## rab17 – submitted name: Dehydrin DHN1, Zea mays [A3KLI1]

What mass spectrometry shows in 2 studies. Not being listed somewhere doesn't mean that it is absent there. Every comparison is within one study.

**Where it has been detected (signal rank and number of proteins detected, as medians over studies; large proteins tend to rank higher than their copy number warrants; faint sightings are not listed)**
* leaf (Zea mays with Bipolaris maydis): no. 110 of 680 (1 study)

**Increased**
* drought (40% field capacity) vs ambient moisture (80% field capacity), both with autoclaved inoculum — roots of greenhouse-grown maize plants inoculated with Andropogon virginicus soil rhizobiota — 4.1× (n=3)

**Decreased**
* live vs autoclaved Andropogon inoculum, both under ambient moisture — roots of greenhouse-grown maize plants inoculated with Andropogon virginicus soil rhizobiota — 30× (n=3)